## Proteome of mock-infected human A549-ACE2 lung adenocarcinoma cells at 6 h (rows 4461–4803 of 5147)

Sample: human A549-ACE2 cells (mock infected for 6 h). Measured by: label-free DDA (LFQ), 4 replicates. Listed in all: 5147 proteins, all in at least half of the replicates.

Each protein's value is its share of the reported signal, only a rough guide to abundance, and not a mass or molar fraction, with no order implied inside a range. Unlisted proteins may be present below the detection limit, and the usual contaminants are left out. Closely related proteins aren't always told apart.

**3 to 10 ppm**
ACY1 (Aminoacylase-1) [Q03154]; ANK3 (Ankyrin-3) [Q12955]; ASCC1 (Activating signal cointegrator 1 complex subunit 1) [Q8N9N2]; ATP11C (Phospholipid-transporting ATPase IG) [Q8NB49]; BCL10 (B-cell lymphoma/leukemia 10) [O95999]; BCL2L12 (Bcl-2-like protein 12) [Q9HB09]; CD109 (CD109 antigen) [Q6YHK3]; CDCA5 (Sororin) [Q96FF9]; CDIPT (CDP-diacylglycerol--inositol 3-phosphatidyltransferase) [O14735]; CEP85 (Centrosomal protein of 85 kDa) [Q6P2H3]; CMTM6 (CKLF-like MARVEL transmembrane domain-containing protein 6) [Q9NX76].
CNOT7 (CCR4-NOT transcription complex subunit 7) [Q9UIV1]; COG1 (Conserved oligomeric Golgi complex subunit 1) [Q8WTW3]; COG3 (Conserved oligomeric Golgi complex subunit 3) [Q96JB2]; CTTNBP2NL (CTTNBP2 N-terminal-like protein) [Q9P2B4]; DCP2 (m7GpppN-mRNA hydrolase) [Q8IU60]; DENND10/DENND10P1 (DENN domain-containing protein 10) [Q8TCE6]; DHX34 (Probable ATP-dependent RNA helicase DHX34) [Q14147]; DPH2 (2-(3-amino-3-carboxypropyl)histidine synthase subunit 2) [Q9BQC3]; EHBP1 (EH domain-binding protein 1) [Q8NDI1]; EHMT2 (Histone-lysine N-methyltransferase EHMT2) [Q96KQ7]; FCF1 (rRNA-processing protein FCF1 homolog) [Q9Y324].
FNBP1L (Formin-binding protein 1-like) [Q5T0N5]; GFM2 (Ribosome-releasing factor 2, mitochondrial) [Q969S9]; GLRX2 (Glutaredoxin-2, mitochondrial) [Q9NS18]; GNB4 (Guanine nucleotide-binding protein subunit beta-4) [Q9HAV0]; GPC6 (Glypican-6) [Q9Y625]; GTF2A2 (Transcription initiation factor IIA subunit 2) [P52657]; KDSR (3-ketodihydrosphingosine reductase) [Q06136]; LRRC1 (Leucine-rich repeat-containing protein 1) [Q9BTT6]; MAN2A1 (Alpha-mannosidase 2) [Q16706]; MAP7 (Ensconsin) [Q14244]; METTL14 (N(6)-adenosine-methyltransferase non-catalytic subunit METTL14) [Q9HCE5].
MMACHC (Cyanocobalamin reductase / alkylcobalamin dealkylase) [Q9Y4U1]; MT-CO3 (Cytochrome c oxidase subunit 3) [P00414]; MTM1 (Myotubularin) [Q13496]; NIPBL (Nipped-B-like protein) [Q6KC79]; NME6 (Nucleoside diphosphate kinase 6) [O75414]; NSMCE4A (Non-structural maintenance of chromosomes element 4 homolog A) [Q9NXX6]; PHF14 (PHD finger protein 14) [O94880]; POLR3K (DNA-directed RNA polymerase III subunit RPC10) [Q9Y2Y1]; PRKCA (Protein kinase C alpha type) [P17252]; RAD51C (DNA repair protein RAD51 homolog 3) [O43502]; RBMXL1 (RNA binding motif protein, X-linked-like-1) [Q96E39].
RCOR3 (REST corepressor 3) [Q9P2K3]; RNF220 (E3 ubiquitin-protein ligase RNF220) [Q5VTB9]; SELENOS (Selenoprotein S) [Q9BQE4]; SIN3B (Paired amphipathic helix protein Sin3b) [O75182]; SIPA1L1 (Signal-induced proliferation-associated 1-like protein 1) [O43166]; SLAIN2 (SLAIN motif-containing protein 2) [Q9P270]; SMAD3 (Mothers against decapentaplegic homolog 3) [P84022]; SMIM20 (Small integral membrane protein 20) [Q8N5G0]; SMIM26 (Small integral membrane protein 26) [A0A096LP01]; STX10 (Syntaxin-10) [O60499]; TAF2 (Transcription initiation factor TFIID subunit 2) [Q6P1X5].
TBC1D24 (TBC1 domain family member 24) [Q9ULP9]; TBP/TBPL2 (TATA-box-binding protein) [P20226]; THAP11 (THAP domain-containing protein 11) [Q96EK4]; TIMM29 (Mitochondrial import inner membrane translocase subunit Tim29) [Q9BSF4]; TRIM27 (Zinc finger protein RFP) [P14373]; TTC38 (Tetratricopeptide repeat protein 38) [Q5R3I4]; UNK (RING finger protein unkempt homolog) [Q9C0B0]; UQCC6 (Ubiquinol-cytochrome c reductase complex assembly factor 6) [Q69YU5]; USP13 (Ubiquitin carboxyl-terminal hydrolase 13) [Q92995]; VPS18 (Vacuolar protein sorting-associated protein 18 homolog) [Q9P253]; VPS37A (Vacuolar protein sorting-associated protein 37A) [Q8NEZ2].
WDCP (WD repeat and coiled-coil-containing protein) [Q9H6R7]; ZFAND1 (AN1-type zinc finger protein 1) [Q8TCF1].

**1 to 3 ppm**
ABI2 (Abl interactor 2) [Q9NYB9]; ABL2 (Tyrosine-protein kinase ABL2) [P42684]; ABR (Active breakpoint cluster region-related protein) [Q12979]; ADAM9 (Disintegrin and metalloproteinase domain-containing protein 9) [Q13443]; ADO (2-aminoethanethiol dioxygenase) [Q96SZ5]; AFAP1 (Actin filament-associated protein 1) [Q8N556]; AGA (N(4)-(beta-N-acetylglucosaminyl)-L-asparaginase) [P20933]; AGAP3 (Arf-GAP with GTPase, ANK repeat and PH domain-containing protein 3) [Q96P47]; AKT1 (RAC-alpha serine/threonine-protein kinase) [P31749]; AKT3 (RAC-gamma serine/threonine-protein kinase) [Q9Y243]; AKTIP (AKT-interacting protein) [Q9H8T0]; ALAD (Delta-aminolevulinic acid dehydratase) [P13716]; AMFR (E3 ubiquitin-protein ligase AMFR) [Q9UKV5]; ANAPC16 (Anaphase-promoting complex subunit 16) [Q96DE5]; ANO10 (Anoctamin-10) [Q9NW15]; ARHGEF12 (Rho guanine nucleotide exchange factor 12) [Q9NZN5].
ARL15 (ADP-ribosylation factor-like protein 15) [Q9NXU5]; ATF7 (Cyclic AMP-dependent transcription factor ATF-7) [P17544]; ATR (Serine/threonine-protein kinase ATR) [Q13535]; BCAP29 (B-cell receptor-associated protein 29) [Q9UHQ4]; BORCS7 (BLOC-1-related complex subunit 7) [Q96B45]; BRD1 (Bromodomain-containing protein 1) [O95696]; BRMS1L (Breast cancer metastasis-suppressor 1-like protein) [Q5PSV4]; C5orf24 (UPF0461 protein C5orf24) [Q7Z6I8]; C9orf40 (Uncharacterized protein C9orf40) [Q8IXQ3]; CAAP1 (Caspase activity and apoptosis inhibitor 1) [Q9H8G2]; CAMSAP2 (Calmodulin-regulated spectrin-associated protein 2) [Q08AD1]; CBX4 (E3 SUMO-protein ligase CBX4) [O00257]; CC2D1B (Coiled-coil and C2 domain-containing protein 1B) [Q5T0F9]; CCDC88A (Girdin) [Q3V6T2]; CD55 (Complement decay-accelerating factor) [P08174]; CD58 (Lymphocyte function-associated antigen 3) [P19256].
CDC25C (M-phase inducer phosphatase 3) [P30307]; CDKN2C (Cyclin-dependent kinase 4 inhibitor C) [P42773]; CELSR1 (Cadherin EGF LAG seven-pass G-type receptor 1) [Q9NYQ6]; CENPB (Major centromere autoantigen B) [P07199]; CFAP36 (Cilia- and flagella-associated protein 36) [Q96G28]; CHD3 (Chromodomain-helicase-DNA-binding protein 3) [Q12873]; CHDH (Choline dehydrogenase, mitochondrial) [Q8NE62]; CHKA (Choline kinase alpha) [P35790]; CIT (Citron Rho-interacting kinase) [O14578]; CNOT6 (CCR4-NOT transcription complex subunit 6) [Q9ULM6]; COL6A1 (Collagen alpha-1(VI) chain) [P12109]; COQ8B (Atypical kinase COQ8B, mitochondrial) [Q96D53]; COX19 (Cytochrome c oxidase assembly protein COX19) [Q49B96]; CSNK1G2/CSNK1G3 (Casein kinase I isoform gamma-2) [P78368]; CTDP1 (RNA polymerase II subunit A C-terminal domain phosphatase) [Q9Y5B0]; CYB561D2 (Transmembrane reductase CYB561D2) [O14569].
CYP20A1 (Cytochrome P450 20A1) [Q6UW02]; DAPK3 (Death-associated protein kinase 3) [O43293]; DDX11L8/DDX11 (Putative ATP-dependent DNA helicase DDX11-like protein 8) [A8MPP1]; DESI2 (Deubiquitinase DESI2) [Q9BSY9]; DHRS3 (Short-chain dehydrogenase/reductase 3) [O75911]; DHX40 (Probable ATP-dependent RNA helicase DHX40) [Q8IX18]; DLX2/DLX5 (Homeobox protein DLX-2) [Q07687]; DMD (Dystrophin) [P11532]; DNAJB4 (DnaJ homolog subfamily B member 4) [Q9UDY4]; DPAGT1 (UDP-N-acetylglucosamine--dolichyl-phosphate N-acetylglucosaminephosphotransferase) [Q9H3H5]; DST (Dystonin) [Q03001]; DUS2 (tRNA-dihydrouridine(20) synthase [NAD(P)+]-like) [Q9NX74]; DUSP9 (Dual specificity protein phosphatase 9) [Q99956]; ECT2 (Protein ECT2) [Q9H8V3]; EIF4EBP1 (Eukaryotic translation initiation factor 4E-binding protein 1) [Q13541]; ELAVL2/ELAVL4 (ELAV-like protein 2) [Q12926].
ELMO2 (Engulfment and cell motility protein 2) [Q96JJ3]; ELP4 (Elongator complex protein 4) [Q96EB1]; ELP6 (Elongator complex protein 6) [Q0PNE2]; ENPP4 (Bis(5'-adenosyl)-triphosphatase ENPP4) [Q9Y6X5]; EPDR1 (Mammalian ependymin-related protein 1) [Q9UM22]; EPHA2 (Ephrin type-A receptor 2) [P29317]; EPS8 (Epidermal growth factor receptor kinase substrate 8) [Q12929]; EXOC6B (Exocyst complex component 6B) [Q9Y2D4]; FAM117B (Protein FAM117B) [Q6P1L5]; FAM168A (Protein FAM168A) [Q92567]; FAM20B (Glycosaminoglycan xylosylkinase) [O75063]; FAM83D (Protein FAM83D) [Q9H4H8]; FARS2 (Phenylalanine--tRNA ligase, mitochondrial) [O95363]; FBXL18 (F-box/LRR-repeat protein 18) [Q96ME1]; FBXO28 (F-box only protein 28) [Q9NVF7]; FKBP14 (Peptidyl-prolyl cis-trans isomerase FKBP14) [Q9NWM8].
FLVCR1 (Choline/ethanolamine transporter FLVCR1) [Q9Y5Y0]; GAN (Gigaxonin) [Q9H2C0]; GDPGP1 (GDP-D-glucose phosphorylase 1) [Q6ZNW5]; GEMIN7 (Gem-associated protein 7) [Q9H840]; GK/GK3 (Glycerol kinase) [P32189]; GMEB1 (Glucocorticoid modulatory element-binding protein 1) [Q9Y692]; GNG10/DNAJC25 (Guanine nucleotide-binding protein G(I)/G(S)/G(O) subunit gamma-10) [P50151]; GOLGA4 (Golgin subfamily A member 4) [Q13439]; GOLT1B (Vesicle transport protein GOT1B) [Q9Y3E0]; GOSR2 (Golgi SNAP receptor complex member 2) [O14653]; GPAT4 (Glycerol-3-phosphate acyltransferase 4) [Q86UL3]; GSE1 (Genetic suppressor element 1) [Q14687]; GTPBP3 (5-taurinomethyluridine-[tRNA] synthase subunit GTPB3, mitochondrial) [Q969Y2]; HDAC3 (Histone deacetylase 3) [O15379]; HDAC7 (Histone deacetylase 7) [Q8WUI4]; HDAC8 (Histone deacetylase 8) [Q9BY41].
HOXA5 (Homeobox protein Hox-A5) [P20719]; HPS6 (BLOC-2 complex member HPS6) [Q86YV9]; HSD17B7 (3-keto-steroid reductase/17-beta-hydroxysteroid dehydrogenase 7) [P56937]; IFIT5 (Interferon-induced protein with tetratricopeptide repeats 5) [Q13325]; INA (Alpha-internexin) [Q16352]; ING5 (Inhibitor of growth protein 5) [Q8WYH8]; INTS11 (Integrator complex subunit 11) [Q5TA45]; INTS2 (Integrator complex subunit 2) [Q9H0H0]; INTS8 (Integrator complex subunit 8) [Q75QN2]; IQCB1 (IQ calmodulin-binding motif-containing protein 1) [Q15051]; IRF2BPL (Probable E3 ubiquitin-protein ligase IRF2BPL) [Q9H1B7]; ITCH (E3 ubiquitin-protein ligase Itchy homolog) [Q96J02]; JTB (Protein JTB) [O76095]; KATNB1 (Katanin p80 WD40 repeat-containing subunit B1) [Q9BVA0]; KDM3A (Lysine-specific demethylase 3A) [Q9Y4C1]; KDM5C (Lysine-specific demethylase 5C) [P41229].
KIF1C (Kinesin-like protein KIF1C) [O43896]; KIF20B (Kinesin-like protein KIF20B) [Q96Q89]; KLHL11 (Kelch-like protein 11) [Q9NVR0]; KLHL9 (Kelch-like protein 9) [Q9P2J3]; L1RE1 (LINE-1 retrotransposable element ORF1 protein) [Q9UN81]; L3HYPDH (Trans-3-hydroxy-L-proline dehydratase) [Q96EM0]; LPGAT1 (Acyl-CoA:lysophosphatidylglycerol acyltransferase 1) [Q92604]; LRCH2 (Leucine-rich repeat and calponin homology domain-containing protein 2) [Q5VUJ6]; MAP3K20 (Mitogen-activated protein kinase kinase kinase 20) [Q9NYL2]; MAPK8 (Mitogen-activated protein kinase 8) [P45983]; MBD2 (Methyl-CpG-binding domain protein 2) [Q9UBB5]; MCM3AP (Germinal-center associated nuclear protein) [O60318]; MED24 (Mediator of RNA polymerase II transcription subunit 24) [O75448]; MIB1 (E3 ubiquitin-protein ligase MIB1) [Q86YT6]; MLLT3 (Protein AF-9) [P42568]; MSRA (Mitochondrial peptide methionine sulfoxide reductase) [Q9UJ68].
MTG1 (Mitochondrial ribosome-associated GTPase 1) [Q9BT17]; NCAM1 (Neural cell adhesion molecule 1) [P13591]; NCR3LG1 (Natural cytotoxicity triggering receptor 3 ligand 1) [Q68D85]; NDUFB8 (NADH dehydrogenase [ubiquinone] 1 beta subcomplex subunit 8, mitochondrial) [O95169]; NEDD1 (Protein NEDD1) [Q8NHV4]; NEDD4 (E3 ubiquitin-protein ligase NEDD4) [P46934]; NEPRO (Nucleolus and neural progenitor protein) [Q6NW34]; NTHL1 (Endonuclease III-like protein 1) [P78549]; NUDT16L1 (Tudor-interacting repair regulator protein) [Q9BRJ7]; NUFIP1 (FMR1-interacting protein NUFIP1) [Q9UHK0]; OMA1 (Metalloendopeptidase OMA1, mitochondrial) [Q96E52]; OPA3 (Optic atrophy 3 protein) [Q9H6K4]; OS9 (Protein OS-9) [Q13438]; P3H4 (Endoplasmic reticulum protein SC65) [Q92791]; PAAF1 (Proteasomal ATPase-associated factor 1) [Q9BRP4]; PARP4 (Protein mono-ADP-ribosyltransferase PARP4) [Q9UKK3].
PCGF1 (Polycomb group RING finger protein 1) [Q9BSM1]; PDLIM2 (PDZ and LIM domain protein 2) [Q96JY6]; PDLIM3 (PDZ and LIM domain protein 3) [Q53GG5]; PDZD8 (PDZ domain-containing protein 8) [Q8NEN9]; PEX11B (Peroxisomal membrane protein 11B) [O96011]; PHKB (Phosphorylase b kinase regulatory subunit beta) [Q93100]; PIP5K1A (Phosphatidylinositol 4-phosphate 5-kinase type-1 alpha) [Q99755]; PISD (Phosphatidylserine decarboxylase proenzyme, mitochondrial) [Q9UG56]; PLA2G4A (Cytosolic phospholipase A2) [P47712]; POGLUT2 (Protein O-glucosyltransferase 2) [Q6UW63]; POLE2 (DNA polymerase epsilon subunit 2) [P56282]; PPIP5K2 (Inositol hexakisphosphate and diphosphoinositol-pentakisphosphate kinase 2) [O43314]; PPP4R3B (Serine/threonine-protein phosphatase 4 regulatory subunit 3B) [Q5MIZ7]; PPP6R2 (Serine/threonine-protein phosphatase 6 regulatory subunit 2) [O75170]; PRCP (Lysosomal Pro-X carboxypeptidase) [P42785]; PROSER2 (Proline and serine-rich protein 2) [Q86WR7].
PTDSS2 (Phosphatidylserine synthase 2) [Q9BVG9]; PXMP2 (Peroxisomal membrane protein 2) [Q9NR77]; QPCTL (Glutaminyl-peptide cyclotransferase-like protein) [Q9NXS2]; QPRT (Nicotinate-nucleotide pyrophosphorylase [carboxylating]) [Q15274]; RAB12 (Ras-related protein Rab-12) [Q6IQ22]; RAB32 (Ras-related protein Rab-32) [Q13637]; RAB34 (Ras-related protein Rab-34) [Q9BZG1]; RAB8B (Ras-related protein Rab-8B) [Q92930]; RABEP2 (Rab GTPase-binding effector protein 2) [Q9H5N1]; RABGAP1L (Rab GTPase-activating protein 1-like) [Q5R372]; RABGEF1 (Rab5 GDP/GTP exchange factor) [Q9UJ41]; RAD1 (Cell cycle checkpoint protein RAD1) [O60671]; RAD51 (DNA repair protein RAD51 homolog 1) [Q06609]; RANBP6 (Ran-binding protein 6) [O60518]; RASAL2 (Ras GTPase-activating protein nGAP) [Q9UJF2]; RBM23 (Probable RNA-binding protein 23) [Q86U06].
RBMX2 (RNA-binding motif protein, X-linked 2) [Q9Y388]; RFLNB (Refilin-B) [Q8N5W9]; RGPD5 (RANBP2-like and GRIP domain-containing protein 5/6) [Q99666]; RHOT1 (Mitochondrial Rho GTPase 1) [Q8IXI2]; RMND1 (Required for meiotic nuclear division protein 1 homolog) [Q9NWS8]; RNASEH1 (Ribonuclease H1) [O60930]; RNF10 (E3 ubiquitin-protein ligase RNF10) [Q8N5U6]; RNF5 (E3 ubiquitin-protein ligase RNF5) [Q99942]; RUFY3 (Protein RUFY3) [Q7L099]; RXRB (Retinoic acid receptor RXR-beta) [P28702]; S100A16 (Protein S100-A16) [Q96FQ6]; S100A3 (Protein S100-A3) [P33764]; SALL2 (Sal-like protein 2) [Q9Y467]; SASS6 (Spindle assembly abnormal protein 6 homolog) [Q6UVJ0]; SDC1 (Syndecan-1) [P18827]; SENP7 (Sentrin-specific protease 7) [Q9BQF6].
SETD2 (Histone-lysine N-methyltransferase SETD2) [Q9BYW2]; SFXN2 (Sideroflexin-2) [Q96NB2]; SHCBP1 (SHC SH2 domain-binding protein 1) [Q8NEM2]; SIL1 (Nucleotide exchange factor SIL1) [Q9H173]; SIRT2 (NAD-dependent protein deacetylase sirtuin-2) [Q8IXJ6]; SKA1 (SKA complex subunit 1) [Q96BD8]; SLC16A10 (Monocarboxylate transporter 10) [Q8TF71]; SLC1A4 (Neutral amino acid transporter A) [P43007]; SLC20A1 (Sodium-dependent phosphate transporter 1) [Q8WUM9]; SLC25A17 (Peroxisomal membrane protein PMP34) [O43808]; SLC25A32 (Solute carrier family 25 member 32) [Q9H2D1]; SLC35B1 (Solute carrier family 35 member B1) [P78383]; SLC38A1 (Sodium-coupled neutral amino acid symporter 1) [Q9H2H9]; SMG1 (Serine/threonine-protein kinase SMG1) [Q96Q15]; SMG9 (Nonsense-mediated mRNA decay factor SMG9) [Q9H0W8]; SMIM8 (Small integral membrane protein 8) [Q96KF7].
SMYD3 (Histone-lysine N-methyltransferase SMYD3) [Q9H7B4]; SNAP47 (Synaptosomal-associated protein 47) [Q5SQN1]; SNX15 (Sorting nexin-15) [Q9NRS6]; SP1 (Transcription factor Sp1) [P08047]; SPNS1 (Protein spinster homolog 1) [Q9H2V7]; STK25 (Serine/threonine-protein kinase 25) [O00506]; STK3 (Serine/threonine-protein kinase 3) [Q13188]; STX16 (Syntaxin-16) [O14662]; SUOX (Sulfite oxidase, mitochondrial) [P51687]; SUPT4H1 (Transcription elongation factor SPT4) [P63272]; SUPT7L (STAGA complex 65 subunit gamma) [O94864]; SYS1 (Protein SYS1 homolog) [Q8N2H4]; TAF12 (Transcription initiation factor TFIID subunit 12) [Q16514]; TAF5 (Transcription initiation factor TFIID subunit 5) [Q15542]; TAF6 (Transcription initiation factor TFIID subunit 6) [P49848]; TANGO6 (Transport and Golgi organization protein 6 homolog) [Q9C0B7].
TAOK2 (Serine/threonine-protein kinase TAO2) [Q9UL54]; TBC1D22A (TBC1 domain family member 22A) [Q8WUA7]; TESC (Calcineurin B homologous protein 3) [Q96BS2]; THAP12 (52 kDa repressor of the inhibitor of the protein kinase) [O43422]; TLE1 (Transducin-like enhancer protein 1) [Q04724]; TMEM115 (Transmembrane protein 115) [Q12893]; TMEM161A (Transmembrane protein 161A) [Q9NX61]; TMEM177 (Transmembrane protein 177) [Q53S58]; TMEM192 (Transmembrane protein 192) [Q8IY95]; TMEM70 (Transmembrane protein 70, mitochondrial) [Q9BUB7]; TMUB2 (Transmembrane and ubiquitin-like domain-containing protein 2) [Q71RG4]; TONSL (Tonsoku-like protein) [Q96HA7]; TP53I11 (Tumor protein p53-inducible protein 11) [O14683]; TRABD (TraB domain-containing protein) [Q9H4I3]; TRAPPC2/TRAPPC2B (Trafficking protein particle complex subunit 2) [P0DI81]; TRIM11 (E3 ubiquitin-protein ligase TRIM11) [Q96F44].
TRMU (Mitochondrial tRNA-specific 2-thiouridylase 1) [O75648]; TSC22D4 (TSC22 domain family protein 4) [Q9Y3Q8]; TSEN2 (tRNA-splicing endonuclease subunit Sen2) [Q8NCE0]; TSR3 (18S rRNA aminocarboxypropyltransferase) [Q9UJK0]; TTI2 (TELO2-interacting protein 2) [Q6NXR4]; UBAP1 (Ubiquitin-associated protein 1) [Q9NZ09]; UCK1 (Uridine-cytidine kinase 1) [Q9HA47]; UIMC1 (BRCA1-A complex subunit RAP80) [Q96RL1]; USE1 (Vesicle transport protein USE1) [Q9NZ43]; USP33 (Ubiquitin carboxyl-terminal hydrolase 33) [Q8TEY7]; VEZF1 (Vascular endothelial zinc finger 1) [Q14119]; VIPAS39 (Spermatogenesis-defective protein 39 homolog) [Q9H9C1]; VTI1A (Vesicle transport through interaction with t-SNAREs homolog 1A) [Q96AJ9]; WASHC2C (WASH complex subunit 2C) [Q9Y4E1]; WDR13 (WD repeat-containing protein 13) [Q9H1Z4]; WDR89 (WD repeat-containing protein 89) [Q96FK6].
WDR91 (WD repeat-containing protein 91) [A4D1P6]; WNK2 (Serine/threonine-protein kinase WNK2) [Q9Y3S1]; XPC (DNA repair protein complementing XP-C cells) [Q01831]; YEATS2 (YEATS domain-containing protein 2) [Q9ULM3]; ZBTB21 (Zinc finger and BTB domain-containing protein 21) [Q9ULJ3]; ZBTB33 (Transcriptional regulator Kaiso) [Q86T24]; ZBTB8OS (Protein archease) [Q8IWT0]; ZCCHC17 (Zinc finger CCHC domain-containing protein 17) [Q9NP64]; ZCCHC9 (Zinc finger CCHC domain-containing protein 9) [Q8N567]; ZFAND5 (AN1-type zinc finger protein 5) [O76080]; ZFP91 (E3 ubiquitin-protein ligase ZFP91) [Q96JP5]; ZHX1 (Zinc fingers and homeoboxes protein 1) [Q9UKY1]; ZMYND8 (MYND-type zinc finger-containing chromatin reader ZMYND8) [Q9ULU4]; ZNF146 (Zinc finger protein OZF) [Q15072]; ZNF318 (Zinc finger protein 318) [Q5VUA4]; ZNF579 (Zinc finger protein 579) [Q8NAF0].
ZNHIT3 (Zinc finger HIT domain-containing protein 3) [Q15649]; ZWILCH (Protein zwilch homolog) [Q9H900]; ZYG11B (Protein zyg-11 homolog B) [Q9C0D3].